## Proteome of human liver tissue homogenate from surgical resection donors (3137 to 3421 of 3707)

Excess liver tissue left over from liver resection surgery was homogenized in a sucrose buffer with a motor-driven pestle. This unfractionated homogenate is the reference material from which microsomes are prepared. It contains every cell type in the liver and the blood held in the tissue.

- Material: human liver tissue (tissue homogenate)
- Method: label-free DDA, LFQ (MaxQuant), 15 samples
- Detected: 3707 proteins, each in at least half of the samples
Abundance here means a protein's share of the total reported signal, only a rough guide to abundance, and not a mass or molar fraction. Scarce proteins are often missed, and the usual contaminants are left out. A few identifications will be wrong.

3137. OXNAD1, Oxidoreductase NAD-binding domain-containing protein 1: 6.2 ppm, found in 14 of 15
3138. RNF123, E3 ubiquitin-protein ligase RNF123: 6.2 ppm
3139. QTRT1, Queuine tRNA-ribosyltransferase catalytic subunit 1: 6.2 ppm
3140. VPS26C, Vacuolar protein sorting-associated protein 26C: 6.2 ppm
3141. ARHGEF1, Rho guanine nucleotide exchange factor 1: 6.2 ppm, found in 14 of 15
3142. CDK5, Cyclin-dependent kinase 5: 6.2 ppm, found in 13 of 15
3143. SLC7A2, Cationic amino acid transporter 2: 6.2 ppm
3144. YKT6, Synaptobrevin homolog YKT6: 6.2 ppm, found in 14 of 15
3145. SLC67A1, Solute carrier family 67 member A1: 6.2 ppm, found in 9 of 15
3146. GNB4, Guanine nucleotide-binding protein subunit beta-4: 6.2 ppm, found in 12 of 15
3147. ARMCX3, Armadillo repeat-containing X-linked protein 3: 6.2 ppm, found in 12 of 15
3148. PIP4K2C, Phosphatidylinositol 5-phosphate 4-kinase type-2 gamma: 6.2 ppm
3149. ITGAV, Integrin alpha-V: 6.1 ppm
3150. CSTF2, Cleavage stimulation factor subunit 2: 6.1 ppm
3151. PTGIS, Prostacyclin synthase: 6.1 ppm, found in 14 of 15
3152. MT-ATP8, ATP synthase F(0) complex subunit 8: 6.1 ppm, found in 12 of 15
3153. AP1S1, AP-1 complex subunit sigma-1A: 6.1 ppm, found in 11 of 15
3154. IFI35, Interferon-induced 35 kDa protein: 6.1 ppm
3155. EMC10, ER membrane protein complex subunit 10: 6.1 ppm, found in 12 of 15
3156. LMAN2L, VIP36-like protein: 6.1 ppm, found in 14 of 15
3157. NDUFAF7, Protein arginine methyltransferase NDUFAF7, mitochondrial: 6.1 ppm
3158. TEX264, Testis-expressed protein 264: 6 ppm
3159. DMAC1, Distal membrane-arm assembly complex protein 1: 6 ppm, found in 12 of 15
3160. SCRN3, Secernin-3: 6 ppm
3161. NUDT19, Acyl-coenzyme A diphosphatase NUDT19: 6 ppm, found in 14 of 15
3162. NUDT8, Mitochondrial coenzyme A diphosphatase NUDT8: 6 ppm, found in 14 of 15
3163. RP2, Protein XRP2: 6 ppm, found in 11 of 15
3164. WASF2, Actin-binding protein WASF2: 6 ppm, found in 14 of 15
3165. PTBP3, Polypyrimidine tract-binding protein 3: 6 ppm, found in 14 of 15
3166. APIP, Methylthioribulose-1-phosphate dehydratase: 6 ppm
3167. KBTBD11, Kelch repeat and BTB domain-containing protein 11: 6 ppm, found in 12 of 15
3168. RTKN, Rhotekin: 6 ppm
3169. TUBA1C, Tubulin alpha-1C chain: 5.9 ppm, found in 11 of 15
3170. CTPS2, CTP synthase 2: 5.9 ppm, found in 14 of 15
3171. LY75/CD302, Lymphocyte antigen 75: 5.9 ppm, found in 10 of 15
3172. SNRPB2, U2 small nuclear ribonucleoprotein B'': 5.9 ppm, found in 14 of 15
3173. CHN2, Beta-chimaerin: 5.9 ppm, found in 14 of 15
3174. CLCC1, Chloride channel CLIC-like protein 1: 5.9 ppm, found in 14 of 15
3175. CD276, CD276 antigen: 5.9 ppm, found in 12 of 15
3176. STX7, Syntaxin-7: 5.9 ppm, found in 14 of 15
3177. H2AC21, Histone H2A type 2-B: 5.9 ppm, found in 10 of 15
3178. GRAMD4, GRAM domain-containing protein 4: 5.8 ppm, found in 14 of 15
3179. FAM98C, Protein FAM98C: 5.8 ppm
3180. COMMD10, COMM domain-containing protein 10: 5.8 ppm
3181. IPO8, Importin-8: 5.8 ppm, found in 12 of 15
3182. PLEK, Pleckstrin: 5.8 ppm, found in 12 of 15
3183. CYGB, Cytoglobin: 5.8 ppm
3184. SDCBP, Syntenin-1: 5.8 ppm, found in 13 of 15
3185. CC2D1A, Coiled-coil and C2 domain-containing protein 1A: 5.8 ppm, found in 14 of 15
3186. SCAMP3, Secretory carrier-associated membrane protein 3: 5.8 ppm, found in 11 of 15
3187. NUP88, Nuclear pore complex protein Nup88: 5.7 ppm
3188. DCTN4, Dynactin subunit 4: 5.7 ppm, found in 13 of 15
3189. EXOSC4, Exosome complex component RRP41: 5.7 ppm
3190. SH3BGRL2, SH3 domain-binding glutamic acid-rich-like protein 2: 5.7 ppm, found in 11 of 15
3191. WBP11, WW domain-binding protein 11: 5.7 ppm
3192. NPTN, Neuroplastin: 5.7 ppm, found in 14 of 15
3193. PSME4, Proteasome activator complex subunit 4: 5.7 ppm
3194. PAFAH2, Platelet-activating factor acetylhydrolase 2, cytoplasmic: 5.7 ppm, found in 14 of 15
3195. COPG2, Coatomer subunit gamma-2: 5.7 ppm, found in 14 of 15
3196. BST1, ADP-ribosyl cyclase/cyclic ADP-ribose hydrolase 2: 5.7 ppm, found in 14 of 15
3197. ELMO1, Engulfment and cell motility protein 1: 5.7 ppm, found in 14 of 15
3198. ENY2, Transcription and mRNA export factor ENY2: 5.7 ppm, found in 14 of 15
3199. TMX2, Thioredoxin-related transmembrane protein 2: 5.7 ppm
3200. GNG2, Guanine nucleotide-binding protein G(I)/G(S)/G(O) subunit gamma-2: 5.7 ppm, found in 14 of 15
3201. SMU1, WD40 repeat-containing protein SMU1: 5.6 ppm
3202. PLIN5, Perilipin-5: 5.6 ppm, found in 14 of 15
3203. HEATR3, HEAT repeat-containing protein 3: 5.6 ppm, found in 10 of 15
3204. METTL26, Methyltransferase-like 26: 5.6 ppm
3205. RNPS1, RNA-binding protein with serine-rich domain 1: 5.6 ppm
3206. ARFGAP3, ADP-ribosylation factor GTPase-activating protein 3: 5.6 ppm
3207. WDR91, WD repeat-containing protein 91: 5.6 ppm
3208. BAIAP2, BAR/IMD domain-containing adapter protein 2: 5.6 ppm, found in 13 of 15
3209. PCDH1, Protocadherin-1: 5.6 ppm, found in 10 of 15
3210. SH3GL1, Endophilin-A2: 5.6 ppm, found in 12 of 15
3211. MAN2B2, Epididymis-specific alpha-mannosidase: 5.6 ppm, found in 13 of 15
3212. LARP1, La-related protein 1: 5.6 ppm, found in 14 of 15
3213. FBXO6, F-box only protein 6: 5.6 ppm
3214. NAT2, Arylamine N-acetyltransferase 2: 5.6 ppm, found in 11 of 15
3215. NRDC, Nardilysin: 5.5 ppm
3216. GABARAPL1/GABARAP, Gamma-aminobutyric acid receptor-associated protein-like 1: 5.5 ppm, found in 14 of 15
3217. TBCD, Tubulin-specific chaperone D: 5.5 ppm
3218. ELP2, Elongator complex protein 2: 5.5 ppm, found in 13 of 15
3219. NHP2, H/ACA ribonucleoprotein complex subunit 2: 5.5 ppm, found in 12 of 15
3220. SLC44A1, Choline transporter-like protein 1: 5.5 ppm, found in 14 of 15
3221. FBXL8, F-box/LRR-repeat protein 8: 5.5 ppm
3222. COMMD3, COMM domain-containing protein 3: 5.5 ppm
3223. GOSR2, Golgi SNAP receptor complex member 2: 5.5 ppm, found in 11 of 15
3224. PECAM1, Platelet endothelial cell adhesion molecule: 5.4 ppm, found in 13 of 15
3225. ABCF3, ATP-binding cassette sub-family F member 3: 5.4 ppm, found in 14 of 15
3226. GUK1, Guanylate kinase: 5.4 ppm, found in 13 of 15
3227. TM9SF1, Transmembrane 9 superfamily member: 5.4 ppm, found in 13 of 15
3228. HIGD1A, HIG1 domain family member 1A, mitochondrial: 5.4 ppm, found in 9 of 15
3229. AGO2, Protein argonaute-2: 5.4 ppm
3230. MRPS25, Small ribosomal subunit protein mS25: 5.4 ppm, found in 14 of 15
3231. SMARCA2, SWI/SNF-related matrix-associated actin-dependent regulator of chromatin subfamily A member 2: 5.4 ppm, found in 12 of 15
3232. NUDCD2, NudC domain-containing protein 2: 5.3 ppm, found in 13 of 15
3233. MGAT2, Alpha-1,6-mannosyl-glycoprotein 2-beta-N-acetylglucosaminyltransferase: 5.3 ppm, found in 14 of 15
3234. IFT25, Intraflagellar transport protein 25 homolog: 5.3 ppm
3235. MYO7A, Unconventional myosin-VIIa: 5.3 ppm, found in 11 of 15
3236. CCAR1, Cell division cycle and apoptosis regulator protein 1: 5.3 ppm, found in 13 of 15
3237. SERINC1, Serine incorporator 1: 5.3 ppm
3238. SLC6A12, Sodium- and chloride-dependent betaine transporter: 5.3 ppm, found in 13 of 15
3239. OARD1, ADP-ribose glycohydrolase OARD1: 5.3 ppm
3240. HSPA4L, Heat shock 70 kDa protein 4L: 5.3 ppm, found in 13 of 15
3241. TAB1, TGF-beta-activated kinase 1 and MAP3K7-binding protein 1: 5.3 ppm, found in 13 of 15
3242. PLEKHA7, Pleckstrin homology domain-containing family A member 7: 5.3 ppm, found in 14 of 15
3243. IFI16, Gamma-interferon-inducible protein 16: 5.3 ppm, found in 13 of 15
3244. UGT2A1, UDP-glucuronosyltransferase 2A1: 5.2 ppm, found in 14 of 15
3245. ATRN, Attractin: 5.2 ppm
3246. DNAJB2, DnaJ homolog subfamily B member 2: 5.2 ppm, found in 13 of 15
3247. PPP1R12A, Protein phosphatase 1 regulatory subunit 12A: 5.2 ppm, found in 13 of 15
3248. RRAGA, Ras-related GTP-binding protein A: 5.2 ppm, found in 11 of 15
3249. MYORG, Myogenesis-regulating glycosidase: 5.2 ppm, found in 13 of 15
3250. SIRPA, Tyrosine-protein phosphatase non-receptor type substrate 1: 5.2 ppm, found in 9 of 15
3251. POLR2B, DNA-directed RNA polymerase II subunit RPB2: 5.2 ppm, found in 14 of 15
3252. EMC3, ER membrane protein complex subunit 3: 5.2 ppm, found in 14 of 15
3253. YIPF3, Protein YIPF3: 5.2 ppm, found in 12 of 15
3254. RBM42, RNA-binding protein 42: 5.2 ppm
3255. LETMD1, LETM1 domain-containing protein 1: 5.2 ppm
3256. LSM1, U6 snRNA-associated Sm-like protein LSm1: 5.2 ppm
3257. TOP2B, DNA topoisomerase 2-beta: 5.2 ppm
3258. ALG8, Dolichyl pyrophosphate Glc1Man9GlcNAc2 alpha-1,3-glucosyltransferase: 5.2 ppm, found in 13 of 15
3259. VAMP5, Vesicle-associated membrane protein 5: 5.1 ppm
3260. NEU1, Sialidase-1: 5.1 ppm, found in 11 of 15
3261. UBE2O, (E3-independent) E2 ubiquitin-conjugating enzyme: 5.1 ppm
3262. RBX1, E3 ubiquitin-protein ligase RBX1: 5.1 ppm
3263. POGLUT3, Protein O-glucosyltransferase 3: 5.1 ppm, found in 13 of 15
3264. GOSR1, Golgi SNAP receptor complex member 1: 5.1 ppm, found in 12 of 15
3265. TRIP6, Thyroid receptor-interacting protein 6: 5.1 ppm, found in 14 of 15
3266. SYNGR2, Synaptogyrin-2: 5.1 ppm, found in 8 of 15
3267. EPS15L1, Epidermal growth factor receptor substrate 15-like 1: 5 ppm, found in 11 of 15
3268. TNFAIP2, Tumor necrosis factor alpha-induced protein 2: 5 ppm, found in 13 of 15
3269. UBAP2L, Ubiquitin-associated protein 2-like: 5 ppm
3270. SUPV3L1, ATP-dependent RNA helicase SUPV3L1, mitochondrial: 5 ppm, found in 14 of 15
3271. NHLRC3, NHL repeat-containing protein 3: 5 ppm, found in 14 of 15
3272. SLC25A17, Peroxisomal membrane protein PMP34: 4.9 ppm
3273. PRKACB, cAMP-dependent protein kinase catalytic subunit beta: 4.9 ppm
3274. SLC39A5, Zinc transporter ZIP5: 4.9 ppm, found in 14 of 15
3275. REXO2, Oligoribonuclease, mitochondrial: 4.9 ppm, found in 13 of 15
3276. TRA2A, Transformer-2 protein homolog alpha: 4.9 ppm, found in 13 of 15
3277. ABRAXAS2, BRISC complex subunit Abraxas 2: 4.9 ppm
3278. IGLV1-51, Immunoglobulin lambda variable 1-51: 4.9 ppm, found in 12 of 15
3279. TMEM41A, Transmembrane protein 41A: 4.9 ppm, found in 13 of 15
3280. CTPS1, CTP synthase 1: 4.8 ppm, found in 14 of 15
3281. SLC25A46, Mitochondrial outer membrane protein SLC25A46: 4.8 ppm, found in 13 of 15
3282. TMEM222, Transmembrane protein 222: 4.8 ppm
3283. MRPS22, Small ribosomal subunit protein mS22: 4.8 ppm, found in 11 of 15
3284. NOMO2/NOMO3, BOS complex subunit NOMO2: 4.8 ppm, found in 14 of 15
3285. TDO2, Tryptophan 2,3-dioxygenase: 4.8 ppm
3286. SLC35A4, SLC35A4 upstream open reading frame protein: 4.8 ppm, found in 14 of 15
3287. PIK3R1, Phosphatidylinositol 3-kinase regulatory subunit alpha: 4.8 ppm
3288. PELP1, Proline-, glutamic acid- and leucine-rich protein 1: 4.8 ppm, found in 14 of 15
3289. MTSS1, Protein MTSS 1: 4.8 ppm, found in 11 of 15
3290. NCKIPSD, NCK-interacting protein with SH3 domain: 4.8 ppm
3291. RETREG2, Reticulophagy regulator 2: 4.7 ppm, found in 11 of 15
3292. PKP4, Plakophilin-4: 4.7 ppm, found in 12 of 15
3293. IMPACT, Protein IMPACT: 4.7 ppm, found in 14 of 15
3294. CAV2, Caveolin-2: 4.6 ppm, found in 12 of 15
3295. VBP1, Prefoldin subunit 3: 4.6 ppm, found in 14 of 15
3296. BABAM1, BRISC and BRCA1-A complex member 1: 4.6 ppm, found in 13 of 15
3297. RHEB, GTP-binding protein Rheb: 4.6 ppm, found in 14 of 15
3298. CNBP, CCHC-type zinc finger nucleic acid binding protein: 4.6 ppm, found in 8 of 15
3299. ALAS1, 5-aminolevulinate synthase, non-specific, mitochondrial: 4.6 ppm
3300. S100P, Protein S100-P: 4.6 ppm, found in 13 of 15
3301. UBE2Z, Ubiquitin-conjugating enzyme E2 Z: 4.6 ppm, found in 12 of 15
3302. PANK1, Pantothenate kinase 1: 4.6 ppm, found in 14 of 15
3303. EPPK1, Epiplakin: 4.6 ppm, found in 13 of 15
3304. EXOSC6, Exosome complex component MTR3: 4.5 ppm
3305. MRPL43, Large ribosomal subunit protein mL43: 4.5 ppm, found in 10 of 15
3306. MTMR10, Myotubularin-related protein 10: 4.5 ppm, found in 12 of 15
3307. LAMTOR5, Ragulator complex protein LAMTOR5: 4.5 ppm, found in 12 of 15
3308. PLSCR4, Phospholipid scramblase 4: 4.5 ppm, found in 12 of 15
3309. ELAC2, Zinc phosphodiesterase ELAC protein 2: 4.5 ppm, found in 11 of 15
3310. BCCIP, BRCA2 and CDKN1A-interacting protein: 4.5 ppm, found in 14 of 15
3311. LSM5, U6 snRNA-associated Sm-like protein LSm5: 4.5 ppm, found in 10 of 15
3312. GLA, Alpha-galactosidase A: 4.5 ppm
3313. RIPK1, Receptor-interacting serine/threonine-protein kinase 1: 4.5 ppm
3314. NT5C2, Cytosolic purine 5'-nucleotidase: 4.5 ppm, found in 11 of 15
3315. FARS2, Phenylalanine--tRNA ligase, mitochondrial: 4.5 ppm, found in 13 of 15
3316. ALG13, UDP-N-acetylglucosamine transferase subunit ALG13: 4.5 ppm, found in 13 of 15
3317. SQSTM1, Sequestosome-1: 4.5 ppm
3318. AARSD1, Alanyl-tRNA editing protein Aarsd1: 4.5 ppm, found in 10 of 15
3319. SBF1, Myotubularin-related protein 5: 4.5 ppm, found in 12 of 15
3320. PLOD1, Procollagen-lysine,2-oxoglutarate 5-dioxygenase 1: 4.4 ppm, found in 13 of 15
3321. CYP3A7, Cytochrome P450 3A7: 4.4 ppm, found in 10 of 15
3322. UQCC2, Ubiquinol-cytochrome c reductase complex assembly factor 2: 4.4 ppm
3323. ACOT7, Cytosolic acyl coenzyme A thioester hydrolase: 4.4 ppm
3324. PLRG1, Pleiotropic regulator 1: 4.4 ppm, found in 14 of 15
3325. FOXRED1, FAD-dependent oxidoreductase domain-containing protein 1: 4.4 ppm, found in 13 of 15
3326. PPP1R1A, Protein phosphatase 1 regulatory subunit 1A: 4.4 ppm, found in 12 of 15
3327. CASP3, Caspase-3: 4.4 ppm, found in 12 of 15
3328. CADM1, Cell adhesion molecule 1: 4.4 ppm, found in 12 of 15
3329. ALG3, Dol-P-Man:Man(5)GlcNAc(2)-PP-Dol alpha-1,3-mannosyltransferase: 4.4 ppm, found in 12 of 15
3330. VPS33A, Vacuolar protein sorting-associated protein 33A: 4.4 ppm
3331. RBM15, RNA-binding protein 15: 4.4 ppm, found in 14 of 15
3332. LPCAT2, Lysophosphatidylcholine acyltransferase 2: 4.3 ppm
3333. RAB12, Ras-related protein Rab-12: 4.3 ppm, found in 14 of 15
3334. PRG2, Bone marrow proteoglycan: 4.3 ppm, found in 11 of 15
3335. WDR13, WD repeat-containing protein 13: 4.3 ppm, found in 10 of 15
3336. TIMM9, Mitochondrial import inner membrane translocase subunit Tim9: 4.3 ppm, found in 9 of 15
3337. FAM210B, Protein FAM210B, mitochondrial: 4.3 ppm, found in 11 of 15
3338. VPS51, Vacuolar protein sorting-associated protein 51 homolog: 4.3 ppm, found in 14 of 15
3339. SLC33A1, Acetyl-coenzyme A transporter 1: 4.3 ppm, found in 14 of 15
3340. NRP1, Neuropilin-1: 4.3 ppm
3341. SSRP1, FACT complex subunit SSRP1: 4.3 ppm, found in 10 of 15
3342. RBM12, RNA-binding protein 12: 4.3 ppm, found in 14 of 15
3343. MFF, Mitochondrial fission factor: 4.3 ppm, found in 12 of 15
3344. BCAT2, Branched-chain-amino-acid aminotransferase, mitochondrial: 4.3 ppm, found in 14 of 15
3345. USP10, Ubiquitin carboxyl-terminal hydrolase 10: 4.3 ppm, found in 14 of 15
3346. NEDD4L, E3 ubiquitin-protein ligase NEDD4-like: 4.3 ppm, found in 12 of 15
3347. AMFR, E3 ubiquitin-protein ligase AMFR: 4.3 ppm, found in 9 of 15
3348. SLC19A3, Thiamine transporter 2: 4.3 ppm, found in 10 of 15
3349. PEX6, Peroxisomal ATPase PEX6: 4.2 ppm, found in 14 of 15
3350. PPP1CC, Serine/threonine-protein phosphatase PP1-gamma catalytic subunit: 4.2 ppm, found in 13 of 15
3351. GAR1, H/ACA ribonucleoprotein complex subunit 1: 4.2 ppm, found in 12 of 15
3352. H3C15, Histone H3.2: 4.2 ppm, found in 10 of 15
3353. MRPL50, Large ribosomal subunit protein mL50: 4.2 ppm, found in 13 of 15
3354. ARIH1, E3 ubiquitin-protein ligase ARIH1: 4.2 ppm
3355. BRIX1, Ribosome biogenesis protein BRX1 homolog: 4.2 ppm, found in 14 of 15
3356. PELO, Protein pelota homolog: 4.2 ppm
3357. FAM83H, Protein FAM83H: 4.2 ppm
3358. NPEPL1, Probable aminopeptidase NPEPL1: 4.2 ppm
3359. MAPK3, Mitogen-activated protein kinase 3: 4.2 ppm
3360. DPY19L1, Protein C-mannosyl-transferase DPY19L1: 4.2 ppm, found in 11 of 15
3361. PARL, Presenilin-associated rhomboid-like protein, mitochondrial: 4.2 ppm, found in 13 of 15
3362. FGD4, FYVE, RhoGEF and PH domain-containing protein 4: 4.2 ppm
3363. DHFR, Dihydrofolate reductase: 4.1 ppm, found in 12 of 15
3364. SMIM1, Small integral membrane protein 1: 4.1 ppm, found in 12 of 15
3365. MKKS, Alternative protein MKKS: 4.1 ppm, found in 13 of 15
3366. TRIR, Telomerase RNA component interacting RNase: 4.1 ppm, found in 10 of 15
3367. MT-ND2, NADH-ubiquinone oxidoreductase chain 2: 4.1 ppm, found in 9 of 15
3368. TMLHE, Trimethyllysine dioxygenase, mitochondrial: 4.1 ppm, found in 14 of 15
3369. AGFG2, Arf-GAP domain and FG repeat-containing protein 2: 4.1 ppm, found in 14 of 15
3370. SMARCC2, SWI/SNF complex subunit SMARCC2: 4.1 ppm, found in 10 of 15
3371. DAP3, Small ribosomal subunit protein mS29: 4.1 ppm, found in 12 of 15
3372. SUPT5H, Transcription elongation factor SPT5: 4.1 ppm
3373. FOCAD, Focadhesin: 4 ppm, found in 8 of 15
3374. OVCA2, Esterase OVCA2: 4 ppm
3375. ARHGEF7, Rho guanine nucleotide exchange factor 7: 4 ppm, found in 12 of 15
3376. OGFOD2, 2-oxoglutarate and iron-dependent oxygenase domain-containing protein 2: 4 ppm, found in 8 of 15
3377. XRN1, 5'-3' exoribonuclease 1: 4 ppm, found in 8 of 15
3378. UQCR11, Cytochrome b-c1 complex subunit 10: 4 ppm, found in 12 of 15
3379. EFL1, Elongation factor-like GTPase 1: 4 ppm
3380. TP53I3, Quinone oxidoreductase PIG3: 4 ppm, found in 12 of 15
3381. TRNT1, CCA tRNA nucleotidyltransferase 1, mitochondrial: 4 ppm, found in 14 of 15
3382. AASDHPPT, L-aminoadipate-semialdehyde dehydrogenase-phosphopantetheinyl transferase: 4 ppm, found in 14 of 15
3383. DHX16, Pre-mRNA-splicing factor ATP-dependent RNA helicase DHX16: 4 ppm, found in 13 of 15
3384. ABCD1, ATP-binding cassette sub-family D member 1: 4 ppm
3385. HLA-DQB1, HLA class II histocompatibility antigen, DQ beta 1 chain: 4 ppm, found in 9 of 15
3386. GSTA3, Glutathione S-transferase: 3.9 ppm, found in 12 of 15
3387. MRPS31, Small ribosomal subunit protein mS31: 3.9 ppm, found in 12 of 15
3388. IFIT5, Interferon-induced protein with tetratricopeptide repeats 5: 3.9 ppm
3389. CDKN2AIP, CDKN2A-interacting protein: 3.9 ppm, found in 13 of 15
3390. COMMD8, COMM domain-containing protein 8: 3.9 ppm, found in 11 of 15
3391. H7C417, CRAL-TRIO domain-containing protein: 3.9 ppm, found in 12 of 15
3392. TUBG1/TUBG2, Tubulin gamma-1 chain: 3.9 ppm
3393. SFXN4, Sideroflexin-4: 3.9 ppm, found in 14 of 15
3394. C1QA, Complement C1q subcomponent subunit A: 3.9 ppm, found in 9 of 15
3395. INPP1, Inositol polyphosphate 1-phosphatase: 3.9 ppm, found in 13 of 15
3396. MLX, Max-like protein X: 3.8 ppm, found in 12 of 15
3397. VPS18, Vacuolar protein sorting-associated protein 18 homolog: 3.8 ppm, found in 14 of 15
3398. DYNLT1, Dynein light chain Tctex-type 1: 3.8 ppm, found in 14 of 15
3399. PHACTR4, Phosphatase and actin regulator 4: 3.8 ppm, found in 9 of 15
3400. SYNPO, Synaptopodin: 3.8 ppm, found in 12 of 15
3401. MRPL11, Large ribosomal subunit protein uL11m: 3.8 ppm
3402. SETD3, Actin-histidine N-methyltransferase: 3.8 ppm
3403. NUDT4, Diphosphoinositol polyphosphate phosphohydrolase 2: 3.7 ppm
3404. DUT, Deoxyuridine 5'-triphosphate nucleotidohydrolase, mitochondrial: 3.7 ppm, found in 13 of 15
3405. FARP2, FERM, ARHGEF and pleckstrin domain-containing protein 2: 3.7 ppm
3406. ENTPD1, Ectonucleoside triphosphate diphosphohydrolase 1: 3.7 ppm, found in 14 of 15
3407. ANGPTL3, Angiopoietin-related protein 3: 3.7 ppm, found in 9 of 15
3408. SLC22A3, Solute carrier family 22 member 3: 3.7 ppm, found in 9 of 15
3409. PARP14, Protein mono-ADP-ribosyltransferase PARP14: 3.7 ppm, found in 12 of 15
3410. VPS28, Vacuolar protein sorting-associated protein 28 homolog: 3.7 ppm, found in 10 of 15
3411. ITPK1, Inositol-tetrakisphosphate 1-kinase: 3.7 ppm, found in 11 of 15
3412. CKB, Creatine kinase B-type: 3.7 ppm, found in 12 of 15
3413. NIPSNAP2, Protein NipSnap homolog 2: 3.7 ppm, found in 8 of 15
3414. CPN1, Carboxypeptidase N catalytic chain: 3.7 ppm, found in 14 of 15
3415. NUP107, Nuclear pore complex protein Nup107: 3.7 ppm, found in 12 of 15
3416. AEBP1, Adipocyte enhancer-binding protein 1: 3.7 ppm, found in 13 of 15
3417. LCAT, Phosphatidylcholine-sterol acyltransferase: 3.6 ppm, found in 14 of 15
3418. NAT10, RNA cytidine acetyltransferase: 3.6 ppm, found in 11 of 15
3419. DNAJC10, DnaJ homolog subfamily C member 10: 3.6 ppm
3420. EVL, Ena/VASP-like protein: 3.6 ppm, found in 11 of 15
3421. OIT3, Oncoprotein-induced transcript 3 protein: 3.6 ppm, found in 14 of 15